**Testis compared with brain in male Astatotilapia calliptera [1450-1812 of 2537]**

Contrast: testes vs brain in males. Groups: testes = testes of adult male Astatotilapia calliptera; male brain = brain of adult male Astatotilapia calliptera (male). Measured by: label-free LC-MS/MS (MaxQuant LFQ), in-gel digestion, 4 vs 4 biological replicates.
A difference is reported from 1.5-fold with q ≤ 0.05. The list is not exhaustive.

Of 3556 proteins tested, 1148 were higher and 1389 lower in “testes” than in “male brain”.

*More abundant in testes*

| Gene | Protein | Fold change | Consistent replicates | q |
| --- | --- | --- | --- | --- |
| parp4 | poly(ADP-ribose) polymerase fami | 3.1x | 4/4 | 0.002 |
| ENSACLP00000008841.1 | glutathione S-transferase 3-like | 3.1x | 4/4 | 0.0001 |
| ube2ia | ubiquitin conjugating enzyme E | 3.1x | 4/4 | 0.0002 |
| kpnb1 | karyopherin subunit beta 1 | 3.1x | 4/4 | 1e-05 |
| ch25hl3 | cholesterol 25-hydroxylase lik | 3.1x | 4/4 | 0.0003 |
| reep5 | receptor accessory protein 5 | 3.1x | 4/4 | 0.001 |
| zgc:85777 | probable acyl-CoA dehydrog | 3.1x | 4/4 | 0.004 |
| ENSACLP00000034793.1 | ubiquitin-conjugating enzyme E2 L3-like | 3.1x | 4/4 | 2e-05 |
| RPL7A | ribosomal protein L7a | 3.1x | 4/4 | 0.01 |
| tsn | translin | 3.1x | 4/4 | 7e-05 |
| cnot1 | CCR4-NOT transcription complex | 3.1x | 4/4 | 0.008 |
| eps15 | epidermal growth factor receptor | 3.1x | 4/4 | 0.002 |
| capn2b | calpain-2 catalytic subunit-like | 3.1x | 4/4 | 0.0003 |
| npc2 | Niemann-Pick disease, type C2 | 3x | 4/4 | 0.001 |
| prdx1 | peroxiredoxin-1 | 3x | 4/4 | 0.002 |
| sephs1 | selenophosphate synthetase 1 | 3x | 4/4 | 6e-05 |
| snu13a | small nuclear ribonucleoprotei | 3x | 4/4 | 0.0009 |
| rhebl1 | Ras homolog, mTORC1 binding li | 3x | 4/4 | 8e-05 |
| ENSACLP00000037381.1 | cystatin-like | 3x | 4/4 | 2e-05 |
| acaa1 | acetyl-CoA acyltransferase 1 | 3x | 4/4 | 0.001 |
| hprt1l | hypoxanthine-guanine phosphor | 3x | 4/4 | 0.001 |
| rpl8 | ribosomal protein L8 | 3x | 4/4 | 0.01 |
| rpl14 | ribosomal protein L14 | 3x | 4/4 | 0.0008 |
| acsl4a | acyl-CoA synthetase long chai | 3x | 4/4 | 0.01 |
| rpl35a | ribosomal protein L35a | 3x | 4/4 | 0.0002 |
| g3bp1 | G3BP stress granule assembly f | 3x | 4/4 | 2e-05 |
| rpl26 | 60S ribosomal protein L26 | 3x | 4/4 | 0.002 |
| rpl11 | ribosomal protein L11 | 3x | 4/4 | 9e-05 |
| sf3a1 | splicing factor 3a subunit 1 | 2.9x | 4/4 | 0.0002 |
| aldh9a1b | aldehyde dehydrogenase fam | 2.9x | 4/4 | 3e-05 |
| C11orf68 | chromosome 3 C11orf68 homolog | 2.9x | 4/4 | 0.03 |
| ENSACLP00000014707.1 | alcohol dehydrogenase class-3 | 2.9x | 4/4 | 4e-05 |
| psmd9 | proteasome 26S subunit, non-A | 2.9x | 4/4 | 0.002 |
| rbm8a | RNA binding motif protein 8A | 2.9x | 4/4 | 0.002 |
| mvp | major vault protein | 2.9x | 4/4 | 3e-05 |
| serbp1a | SERPINE1 mRNA binding protein | 2.9x | 4/4 | 8e-05 |
| ENSACLP00000011496.1 | uncharacterized LOC113024620 | 2.9x | 4/4 | 0.008 |
| rps9 | ribosomal protein S9 | 2.9x | 4/4 | 0.0008 |
| hspe1 | MOB-like protein phocein | 2.9x | 4/4 | 0.0001 |
| gltpb | glycolipid transfer protein-li | 2.9x | 4/4 | 0.0002 |
| zgc:103438 |  | 2.9x | 4/4 | 0.004 |
| spcs1 | signal peptidase complex subun | 2.8x | 4/4 | 0.006 |
| rpl6 | ribosomal protein L6 | 2.8x | 4/4 | 0.008 |
| ddost | dolichyl-diphosphooligosaccha | 2.8x | 4/4 | 6e-05 |
| rps12 | ribosomal protein S12 | 2.8x | 4/4 | 8e-05 |
| setd3 | SET domain containing 3, acti | 2.8x | 4/4 | 0.02 |
| ENSACLP00000037774.1 | cofilin-2-like | 2.8x | 4/4 | 0.003 |
| gpr108 | G protein-coupled receptor 108 | 2.8x | 4/4 | 0.002 |
| psme3 | proteasome activator subunit 3 | 2.8x | 4/4 | 0.0006 |
| napab | alpha-soluble NSF attachment pr | 2.8x | 4/4 | 1e-05 |
| ddx1 | DEAD-box helicase 1 | 2.8x | 4/4 | 0.002 |
| hdlbpa | high density lipoprotein bind | 2.8x | 4/4 | 0.001 |
| fam114a2 | family with sequence simila | 2.8x | 4/4 | 4e-05 |
| rack1 | guanine nucleotide-binding pro | 2.8x | 4/4 | 7e-05 |
| ipo7 | importin 7 | 2.7x | 4/4 | 0.001 |
| akt1 | AKT serine/threonine kinase 1 | 2.7x | 4/4 | 0.001 |
| ecpas | Ecm29 proteasome adaptor and s | 2.7x | 4/4 | 0.03 |
| dnah2 | dynein, axonemal, heavy chain 2 | 2.7x | 4/4 | 0.04 |
| rpl7 | ribosomal protein L7 | 2.7x | 4/4 | 0.001 |
| prmt1 | protein arginine methyltransfe | 2.7x | 4/4 | 7e-05 |
| itgb3a | integrin beta 3a | 2.7x | 4/4 | 0.009 |
| prkcsh | protein kinase C substrate 80 | 2.7x | 4/4 | 0.0004 |
| rps5 | ribosomal protein S5 | 2.7x | 4/4 | 7e-05 |
| sf1 | splicing factor 1 | 2.7x | 4/4 | 0.0005 |
| gstr | glutathione S-transferase A-li | 2.7x | 4/4 | 0.02 |
| alg5 | ALG5 dolichyl-phosphate beta-gl | 2.7x | 4/4 | 0.01 |
| CNP | 2,3-cyclic nucleotide 3 phospho | 2.7x | 4/4 | 0.0007 |
| rps2 | ribosomal protein S2 | 2.7x | 4/4 | 0.0001 |
| ARHGDIA | rho GDP-dissociation inhibit | 2.7x | 4/4 | 9e-05 |
| psmd11b | 26S proteasome non-ATPase regul | 2.7x | 4/4 | 4e-05 |
| ENSACLP00000016940.1 | cathepsin D-like | 2.7x | 4/4 | 0.0002 |
| akr1b1.2 | aldose reductase-like | 2.6x | 4/4 | 0.0002 |
| spcs2 | signal peptidase complex subunit 2 | 2.6x | 4/4 | 9e-05 |
| scarb2c | lysosome membrane protein 2- | 2.6x | 4/4 | 0.0004 |
| tmx1 | thioredoxin related transmembra | 2.6x | 4/4 | 7e-05 |
| anxa5b | annexin A10 | 2.6x | 4/4 | 0.0007 |
| ENSACLP00000004904.1 | probable ATP-dependent RNA helicase ddx6 | 2.6x | 4/4 | 0.003 |
| cul1b | cullin 1 | 2.6x | 4/4 | 6e-05 |
| aass | aminoadipate-semialdehyde synth | 2.6x | 4/4 | 3e-05 |
| fbl | fibrillarin | 2.6x | 4/4 | 0.004 |
| gm2a | GM2 ganglioside activator | 2.6x | 4/4 | 0.04 |
| col6a3 | collagen, type VI, alpha 3 | 2.6x | 4/4 | 0.005 |
| ENSACLP00000011721.1 | calponin-2-like | 2.6x | 4/4 | 0.0002 |
| cbx3a | chromobox protein homolog 3-li | 2.6x | 4/4 | 0.02 |
| C11orf54 | chromosome 10 C11orf54 hom | 2.6x | 4/4 | 0.0003 |
| psmb3 | proteasome 20S subunit beta 3 | 2.6x | 4/4 | 4e-05 |
| ankrd28b | serine/threonine-protein ph | 2.6x | 4/4 | 0.01 |
| trmt112 | tRNA methyltransferase subuni | 2.6x | 4/4 | 0.0002 |
| rps13 | ribosomal protein S13 | 2.6x | 4/4 | 0.001 |
| naalad2 | folate hydrolase 1B | 2.6x | 4/4 | 0.04 |
| rps18 | ribosomal protein S18 | 2.6x | 4/4 | 0.0006 |
| PRPS1L1 | ribose-phosphate pyrophospho | 2.6x | 4/4 | 3e-05 |
| rpia | ribose 5-phosphate isomerase A | 2.6x | 4/4 | 0.0007 |
| bcap31 | B cell receptor associated prot | 2.6x | 4/4 | 0.0001 |
| pgrmc2 | progesterone receptor membrane | 2.6x | 4/4 | 0.0009 |
| copb2 | coatomer subunit beta | 2.6x | 4/4 | 7e-05 |
| rpl24 | ribosomal protein L24 | 2.6x | 4/4 | 0.002 |
| cisd2 | CDGSH iron sulfur domain 2 | 2.6x | 4/4 | 0.0003 |
| ranbp1 | RAN binding protein 1 | 2.6x | 4/4 | 0.0007 |
| ENSACLP00000019604.1 | acetyl-coenzyme A synthetase 2-like, mitochondrial | 2.6x | 4/4 | 0.04 |
| cstf2 | cleavage stimulation factor, 3 | 2.6x | 4/4 | 0.02 |
| sbds | SBDS ribosome maturation factor | 2.5x | 4/4 | 0.003 |
| sirt5 | sirtuin 5 | 2.5x | 4/4 | 0.0005 |
| psmb4 | proteasome 20S subunit beta 4 | 2.5x | 4/4 | 0.0002 |
| ssbp1 | single stranded DNA binding p | 2.5x | 4/4 | 0.001 |
| lamtor5 | late endosomal/lysosomal ad | 2.5x | 4/4 | 0.003 |
| tspan36 | tetraspanin-36-like | 2.5x | 4/4 | 0.006 |
| ublcp1 | ubiquitin like domain contain | 2.5x | 4/4 | 0.001 |
| chdh | choline dehydrogenase | 2.5x | 4/4 | 0.002 |
| rtn4ip1 | reticulon 4 interacting prote | 2.5x | 4/4 | 0.001 |
| rbp1.1 | retinol-binding protein 1-li | 2.5x | 4/4 | 0.01 |
| dynlrb1 | dynein, light chain, roadblock-ty | 2.5x | 4/4 | 0.0003 |
| npm3 | nucleophosmin/nucleoplasmin 3 | 2.5x | 4/4 | 0.008 |
| psma2 | proteasome 20S subunit alpha 2 | 2.5x | 4/4 | 0.0002 |
| uso1 | USO1 vesicle transport factor | 2.5x | 4/4 | 7e-05 |
| acox3 | acyl-CoA oxidase 3, pristanoyl | 2.5x | 4/4 | 0.03 |
| ssr1 | signal sequence receptor subunit | 2.5x | 4/4 | 0.002 |
| cyp20a1 | cytochrome P450 20A1 | 2.5x | 4/4 | 0.009 |
| rpl17 | ribosomal protein L17 | 2.5x | 4/4 | 0.004 |
| rpn2 | ribophorin II | 2.5x | 4/4 | 9e-05 |
| rpl32 | ribosomal protein L32 | 2.5x | 4/4 | 0.005 |

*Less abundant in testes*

| Gene | Protein | Fold change | Consistent replicates | q |
| --- | --- | --- | --- | --- |
| kif5ba | kinesin-1 heavy chain | 3.1x | 4/4 | 0.0003 |
| COX7A2 | cytochrome c oxidase subunit | 3.1x | 4/4 | 0.003 |
| ddhd2 | DDHD domain containing 2 | 3.1x | 4/4 | 0.0006 |
| tcp11l1 | t-complex 11 like 1 | 3.1x | 4/4 | 6e-05 |
| acat2 | acetyl-CoA acetyltransferase 2 | 3.1x | 4/4 | 7e-06 |
| ptgesl | prostaglandin E synthase 2-li | 3.1x | 2/2 | 0.001 |
| ppp1r7 | protein phosphatase 1 regula | 3.1x | 4/4 | 2e-05 |
| gys1 | glycogen synthase 1 | 3x | 2/2 | 0.01 |
| plpp3 | phospholipid phosphatase 3 | 3x | 4/4 | 0.001 |
| ENSACLP00000035533.1 | chimerin 1 | 3x | 4/4 | 0.0004 |
| ENSACLP00000004930.1 |  | 3x | 4/4 | 0.002 |
| bpgm | bisphosphoglycerate mutase | 3x | 4/4 | 0.0001 |
| hint3 | histidine triad nucleotide bi | 3x | 2/2 | 0.004 |
| slc25a24 | calcium-binding mitochondri | 3x | 4/4 | 0.0007 |
| cd81b | CD81 antigen-like | 3x | 3/3 | 0.001 |
| gpx4b | glutathione peroxidase 4b | 3x | 4/4 | 0.0003 |
| ndufs8a | NADH dehydrogenase | 3x | 4/4 | 0.0004 |
| ENSACLP00000018126.1 | ectonucleotide pyrophosphatase/phosphodiesterase f | 3x | 4/4 | 0.0002 |
| bsg | basigin | 3x | 4/4 | 5e-05 |
| camlg | calcium modulating ligand | 3x | 4/4 | 0.002 |
| coro1b | coronin-1B-like | 3x | 4/4 | 4e-05 |
| fnbp1b | formin binding protein 1b | 3x | 3/3 | 0.002 |
| ap3d1 | adaptor related protein complex | 3x | 3/3 | 0.001 |
| pkma | pyruvate kinase PKM-like | 3x | 4/4 | 2e-05 |
| ndufb9 | NADH:ubiquinone oxidoreductase | 3x | 4/4 | 0.0005 |
| gyg1b | glycogenin-1-like | 2.9x | 3/3 | 0.02 |
| ENSACLP00000036960.1 |  | 2.9x | 4/4 | 3e-05 |
| CSK | C-terminal Src kinase | 2.9x | 3/3 | 0.0002 |
| CKB | creatine kinase B | 2.9x | 4/4 | 0.0001 |
| mmaa | metabolism of cobalamin associat | 2.9x | 2/2 | 0.007 |
| dlat | dihydrolipoamide S-acetyltrans | 2.9x | 4/4 | 0.0002 |
| sdcbp2 | syndecan binding protein (sy | 2.9x | 4/4 | 0.0003 |
| sucla2 | succinate-CoA ligase ADP-formi | 2.9x | 4/4 | 6e-05 |
| vps45 | vacuolar protein sorting 45 ho | 2.9x | 4/4 | 0.01 |
| uqcrq | cytochrome b-c1 complex subuni | 2.9x | 4/4 | 9e-05 |
| ahsg2 | alpha-2-HS-glycoprotein-like | 2.9x | 4/4 | 4e-05 |
| tln2b | talin 2b | 2.9x | 4/4 | 0.003 |
| RAB9A | RAB9A, member RAS oncogene fa | 2.9x | 3/3 | 0.0003 |
| rab35b | RAB35, member RAS oncogene fami | 2.9x | 2/2 | 0.001 |
| ENSACLP00000004505.1 |  | 2.9x | 4/4 | 0.002 |
| hmox2b | heme oxygenase 2-like | 2.9x | 4/4 | 0.0007 |
| cttn | cortactin | 2.9x | 4/4 | 0.0001 |
| ralaa | ras-related protein Ral-A | 2.9x | 4/4 | 0.0001 |
| arpc1a | actin related protein 2/3 com | 2.9x | 4/4 | 1e-05 |
| ndufb5 | NADH:ubiquinone oxidoreductase su | 2.9x | 4/4 | 0.0004 |
| purbb | transcriptional activator prot | 2.9x | 4/4 | 0.0006 |
| ndufa10 | NADH:ubiquinone oxidoreductase | 2.8x | 4/4 | 0.0006 |
| ENSACLP00000028362.1 | cytochrome c oxidase subunit 5Ab | 2.8x | 4/4 | 0.005 |
| plxnb2b | plexin-B2-like | 2.8x | 4/4 | 0.002 |
| gpx3 | glutathione peroxidase 3 | 2.8x | 4/4 | 0.0006 |
| wdfy1 | WD repeat and FYVE domain con | 2.8x | 4/4 | 0.0002 |
| cpne3 | copine 3 | 2.8x | 4/4 | 0.0005 |
| si:ch211-117n7.7 | monoacylglycerol lipa | 2.8x | 4/4 | 0.02 |
| sqor | sulfide:quinone oxidoreductase, | 2.8x | 4/4 | 1e-05 |
| si:ch73-132f6.5 |  | 2.8x | 4/4 | 0.0006 |
| wipf2b | WAS/WASL interacting protein fami | 2.8x | 4/4 | 0.0003 |
| ENSACLP00000024033.1 | phosphatidylinositol 3,4,5-trisphosphate 3-phosphata | 2.8x | 3/3 | 0.0002 |
| pdha1a | pyruvate dehydrogenase E1 co | 2.8x | 4/4 | 0.0003 |
| rbp5 | retinol-binding protein 1-like | 2.8x | 3/3 | 0.007 |
| ndufb4 | NADH:ubiquinone oxidoreductase | 2.8x | 4/4 | 0.0008 |
| ndufs6 | NADH:ubiquinone oxidoreductas | 2.8x | 4/4 | 0.0002 |
| ENSACLP00000007834.1 | tissue factor-like | 2.7x | 4/4 | 0.006 |
| abhd14a | abhydrolase domain containin | 2.7x | 4/4 | 0.0002 |
| GNA13 | guanine nucleotide-binding prot | 2.7x | 2/2 | 0.001 |
| pdhb | pyruvate dehydrogenase E1 beta | 2.7x | 4/4 | 3e-05 |
| gnaia | guanine nucleotide-binding pro | 2.7x | 3/3 | 0.001 |
| crkl | CRK like proto-oncogene, adapto | 2.7x | 4/4 | 6e-05 |
| DYNC1I2 | dynein, cytoplasmic 1, inte | 2.7x | 4/4 | 0.0001 |
| slc9a3r1b | Na(+)/H(+) exchange regula | 2.7x | 3/3 | 0.001 |
| pdcd6 | programmed cell death 6 | 2.7x | 4/4 | 0.001 |
| ENSACLP00000028491.1 | guanine nucleotide-binding protein G(i) subunit | 2.7x | 4/4 | 0.001 |
| lhpp | phospholysine phosphohistidine | 2.7x | 4/4 | 0.0009 |
| acaca | acetyl-CoA carboxylase alpha | 2.7x | 4/4 | 0.003 |
| swap70b | switch-associated protein 70 | 2.7x | 4/4 | 0.0008 |
| aglb | amylo-alpha-1, 6-glucosidase, | 2.7x | 2/2 | 0.003 |
| stx4 | syntaxin-4-like | 2.7x | 4/4 | 0.0004 |
| BRK1 | BRICK1 subunit of SCAR/WAVE acti | 2.7x | 4/4 | 0.0006 |
| mif | macrophage migration inhibitory | 2.6x | 4/4 | 2e-05 |
| slka | STE20 like kinase | 2.6x | 3/3 | 0.0008 |
| cap2 | cyclase associated actin cytos | 2.6x | 4/4 | 0.0002 |
| phkb | phosphorylase kinase regulatory | 2.6x | 2/2 | 0.02 |
| myo18ab | myosin XVIIIAb | 2.6x | 3/3 | 0.0005 |
| meak7 | MTOR associated protein, eak-7 ho | 2.6x | 3/3 | 0.0004 |
| SAT2 | diamine acetyltransferase 2-lik | 2.6x | 3/3 | 0.005 |
| kpna3 | karyopherin subunit alpha 3 | 2.6x | 3/3 | 0.001 |
| zgc:114045 | arf-GAP domain and FG rep | 2.6x | 3/3 | 0.002 |
| ENSACLP00000035221.1 |  | 2.6x | 4/4 | 0.002 |
| rhoab | rho-related GTP-binding protein | 2.6x | 4/4 | 0.001 |
| ENSACLP00000029079.1 |  | 2.6x | 3/3 | 0.0007 |
| spag9a | C-Jun-amino-terminal kinase-in | 2.6x | 3/3 | 0.0006 |
| DDAH1 | dimethylarginine dimethylamino | 2.6x | 4/4 | 0.0006 |
| idh3g | isocitrate dehydrogenase (NAD | 2.6x | 4/4 | 0.0001 |
| dhrs12 | dehydrogenase/reductase 12 | 2.6x | 3/3 | 0.001 |
| mb | myoglobin-like | 2.6x | 4/4 | 2e-05 |
| srsf4 | serine and arginine rich splici | 2.6x | 4/4 | 0.003 |
| YWHAE | 14-3-3 protein epsilon | 2.6x | 4/4 | 1e-05 |
| gpia | glucose-6-phosphate isomerase-like | 2.6x | 4/4 | 0.0001 |
| ndufa8 | NADH:ubiquinone oxidoreductas | 2.6x | 4/4 | 0.0001 |
| ENSACLP00000006929.1 | nascent polypeptide-associated complex subunit a | 2.6x | 4/4 | 0.003 |
| zgc:123105 | putative monooxygenase p3 | 2.6x | 2/2 | 0.008 |
| cox6c | cytochrome c oxidase subunit 6C- | 2.6x | 4/4 | 0.0005 |
| pip4k2ca | phosphatidylinositol-5-phosph | 2.5x | 4/4 | 0.0006 |
| atp5po | ATP synthase peripheral stalk | 2.5x | 4/4 | 5e-05 |
| chkb | choline kinase beta | 2.5x | 2/2 | 0.004 |
| grb2a | growth factor receptor bound p | 2.5x | 4/4 | 0.0005 |
| lcmt1 | leucine carboxyl methyltransfer | 2.5x | 4/4 | 0.0005 |
| mao | monoamine oxidase | 2.5x | 2/2 | 0.02 |
| ctsf | cathepsin L-like | 2.5x | 2/2 | 0.02 |
| uqcrc2a | ubiquinol-cytochrome c reduc | 2.5x | 4/4 | 0.0003 |
| ASS1 | argininosuccinate synthase 1 | 2.5x | 4/4 | 0.0008 |
| avl9 | AVL9 cell migration associated | 2.5x | 4/4 | 0.0006 |
| snrnp70 | small nuclear ribonucleoprote | 2.5x | 4/4 | 0.0003 |
| scinlb | gelsolin-like | 2.5x | 4/4 | 0.004 |
| rabggta | Rab geranylgeranyltransferase | 2.5x | 4/4 | 0.0001 |
| mob1bb | MOB kinase activator 1B | 2.5x | 2/2 | 0.008 |
| mdh1aa | malate dehydrogenase 1 | 2.5x | 4/4 | 7e-05 |
| atp1b1a | sodium/potassium-transporti | 2.5x | 4/4 | 0.0002 |
| agtpbp1 | cytosolic carboxypeptidase | 2.5x | 3/3 | 0.02 |
| capza1b | F-actin-capping protein subu | 2.5x | 4/4 | 0.0004 |
| fn3krp | fructosamine 3 kinase related | 2.5x | 4/4 | 0.002 |
| neto2b | neuropilin and tolloid like 2 | 2.5x | 3/3 | 0.002 |

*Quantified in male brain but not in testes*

| Id | Protein | Replicates detected |
| --- | --- | --- |
| GUCY1A2 | guanylate cyclase 1 soluble | 4/4 |
| syne1b | spectrin repeat containing, | 4/4 |
| ENSACLP00000009560.1 | uncharacterized LOC113032450 | 4/4 |
| ephb2b | ephrin type-B receptor 2 | 4/4 |
| stard5 | StAR related lipid transfer dom | 4/4 |
| necab1 | N-terminal EF-hand calcium bi | 4/4 |
| efnb3b | ephrin B3 | 4/4 |
| sult4a1 | sulfotransferase family 4A, m | 4/4 |
| pip5kl1 | phosphatidylinositol-4-phosph | 4/4 |
| gabrg2 | gamma-aminobutyric acid type | 4/4 |
| syt7b | synaptotagmin-7-like | 4/4 |
| QKI | protein quaking-B-like | 4/4 |
| wdr48b | WD repeat domain 48 | 4/4 |
| ENSACLP00000010942.1 | G protein subunit alpha L | 4/4 |
| nptxrb | neuronal pentraxin receptor-li | 4/4 |
| kcnc3a | potassium voltage-gated chann | 4/4 |
| magi2b | membrane-associated guanylate | 4/4 |
| gprc5ba | G protein-coupled receptor c | 4/4 |
| gnas | GNAS complex locus | 4/4 |
| GGT7 | glutathione hydrolase 7-like | 4/4 |
| fam131ba | family with sequence similari | 4/4 |
| rab27b | RAB27B, member RAS oncogene fa | 4/4 |
| plppr3b | phospholipid phosphatase rela | 4/4 |
| fus | FUS RNA binding protein | 4/4 |
| rap2c | ras-related protein Rap-2c | 4/4 |
| ENSACLP00000015865.1 | myelin protein zero like 2 | 4/4 |
| slc20a2 | solute carrier family 20 membe | 4/4 |
| th | tyrosine hydroxylase | 4/4 |
| igsf21a | immunoglobin superfamily, mem | 4/4 |
| ttc9b | tetratricopeptide repeat doma | 4/4 |
| rab30 | RAB30, member RAS oncogene fami | 4/4 |
| PPP1R1A | protein phosphatase 1 regulator | 4/4 |
| NRP1 | neuropilin-1a-like | 4/4 |
| tph2 | tryptophan hydroxylase 2 | 4/4 |
| nova1 | RNA-binding protein Nova-1-like | 4/4 |
| ARHGAP4 | SLIT-ROBO Rho GTPase-activat | 4/4 |
| syt6a | synaptotagmin-6-like | 4/4 |
| ctnnd2b | catenin delta-2-like | 4/4 |
| rasgrp2 | RAS guanyl releasing protein 2 | 4/4 |
| EPB41L3 | erythrocyte membrane protein ba | 4/4 |
| ENSACLP00000035917.1 | large neutral amino acids transporter small subu | 4/4 |
| ece2b | endothelin converting enzyme 2 | 4/4 |
| RAB39B | ras-related protein Rab-39B | 4/4 |
| gria2a | glutamate receptor 2-like | 4/4 |
| si:ch211-180a12.2 |  | 4/4 |
| plppr4a | phospholipid phosphatase-rel | 4/4 |
| pitpnm3 | PITPNM family member 3 | 4/4 |
| inpp5f | inositol polyphosphate-5-phosp | 4/4 |
| pcdh1a | protocadherin-1-like | 4/4 |
| ENSACLP00000014095.1 | XK-related protein 5-like | 4/4 |
| ENSACLP00000039215.1 |  | 4/4 |
| srgap2 | SLIT-ROBO Rho GTPase activati | 4/4 |
| nrip2 | nuclear receptor interacting p | 4/4 |
| slc4a11 | solute carrier family 4 member | 4/4 |
| erc1a | ELKS/RAB6-interacting/CAST fam | 4/4 |
| asphd2 | aspartate beta-hydroxylase dom | 4/4 |
| plxnb3 | plexin B3 | 4/4 |
| aak1a | AP2-associated protein kinase | 4/4 |
| triob | trio Rho guanine nucleotide ex | 4/4 |
| ADAM11 | disintegrin and metalloproteinas | 4/4 |
| slc4a8 | electroneutral sodium bicarbo | 4/4 |
| prkaa2 | protein kinase AMP-activated c | 4/4 |
| si:dkeyp-9d4.3 | caskin-2-like | 4/4 |
| gripap1 | GRIP1 associated protein 1 | 4/4 |
| farp1 | FERM, ARHGEF and pleckstrin do | 4/4 |
| dnajb4 | DnaJ heat shock protein family | 4/4 |
| gabrb3 | gamma-aminobutyric acid recep | 4/4 |
| ENSACLP00000006930.1 |  | 4/4 |
| camsap1b | calmodulin regulated spectr | 4/4 |
| prkceb | protein kinase C epsilon typ | 4/4 |
| syngr3b | synaptogyrin-3-like | 4/4 |
| ENSACLP00000006026.1 | protein phosphatase 1H-like | 4/4 |
| dtnbb | dystrobrevin beta-like | 4/4 |
| ENSACLP00000030938.1 | vascular cell adhesion molecule 1 | 4/4 |
| ENSACLP00000019838.1 | disco-interacting protein 2 homolog C-like | 4/4 |
| GARNL3 | GTPase activating Rap/RanGAP d | 4/4 |
| kctd16b | potassium channel tetrameri | 4/4 |
| rgma | repulsive guidance molecule BMP | 4/4 |
| cylda | CYLD lysine 63 deubiquitinase | 4/4 |
| ENSACLP00000001818.1 | CXADR-like membrane protein | 4/4 |
| cacng8a | voltage-dependent calcium cha | 4/4 |
| hcn1 | hyperpolarization activated cycl | 4/4 |
| gabbr1a | gamma-aminobutyric acid typ | 4/4 |
| plxnb1b | plexin b1b | 4/4 |
| RIMBP2 | RIMS binding protein 2 | 4/4 |
| lgi1b | leucine rich glioma inactivate | 4/4 |
| nrp2a | neuropilin 2 | 4/4 |
| caska | calcium/calmodulin dependent ser | 4/4 |
| atcayb | caytaxin-like | 4/4 |
| snap47 | synaptosome associated protei | 4/4 |
| arhgap27 | rho GTPase-activating protein | 4/4 |
| gng13a | guanine nucleotide-binding pro | 4/4 |
| stk38l | serine/threonine-protein ki | 4/4 |
| tigarb | fructose-2,6-bisphosphatase T | 4/4 |
| VPS13B | vacuolar protein sorting 13 ho | 4/4 |
| ELFN2 | extracellular leucine rich rep | 4/4 |
| si:ch211-66e2.5 | hemicentin-2-like | 4/4 |
| PTPRD | protein tyrosine phosphatase r | 4/4 |
| rab4a | RAB4A, member RAS oncogene fami | 4/4 |
| ATP9A | ATPase phospholipid transportin | 4/4 |
| lin7b | lin-7 homolog B (C. elegans) | 4/4 |
| zgc:158316 | family with sequence sim | 4/4 |
| fbxl16 | F-box and leucine rich repea | 4/4 |
| slc7a5 | solute carrier family 7 member 5 | 4/4 |
| SLC24A2 | solute carrier family 24 memb | 4/4 |
| ENSACLP00000030326.1 | casein kinase 2 alpha 2 | 4/4 |
| ENSACLP00000016479.1 |  | 4/4 |
| ric8a | synembryn-A-like | 4/4 |
| ano1 | anoctamin 1 | 4/4 |
| ENSACLP00000037820.1 | uncharacterized LOC113013122 | 4/4 |
| tp53bp1 | tumor protein p53 binding prote | 4/4 |
| gfra4a | GDNF family receptor alpha 4 | 4/4 |
| ptprnb | protein tyrosine phosphatase | 4/4 |
| marcksb | myristoylated alanine-rich C | 4/4 |
| ppap2d | phospholipid phosphatase 3-li | 4/4 |
| atcaya | caytaxin-like | 4/4 |
| sec22bb | vesicle-trafficking protein | 4/4 |
| pi4kaa | phosphatidylinositol 4-kinase | 4/4 |
| ENSACLP00000035431.1 |  | 4/4 |
| rdh14b | retinol dehydrogenase 14-lik | 4/4 |
| ENSACLP00000038150.1 |  | 4/4 |